Methylthioribulose-1-phosphate dehydratase (MDE1) in Saccharomyces cerevisiae [P47095]

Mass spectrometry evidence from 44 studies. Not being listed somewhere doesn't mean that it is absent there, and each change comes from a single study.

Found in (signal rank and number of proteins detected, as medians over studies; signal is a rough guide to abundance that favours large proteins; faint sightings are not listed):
meiotic cells | no. 1200 of 2600 (1 study)
cultured cells | no. 2000 of 3700 (40 studies, middle half 1700 to 2200)

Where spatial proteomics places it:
cytosol | yeast cells

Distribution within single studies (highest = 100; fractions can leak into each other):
fractions of cultured cells: 100 kDa filter retentate 100, 30 kDa filter retentate 36, 50 kDa filter retentate 15
fractions of cultured cells: cytosol 100, 3,000 g pellet 18, 6,000 g pellet 16, 24,000 g pellet 15, down to 12,000 g pellet 12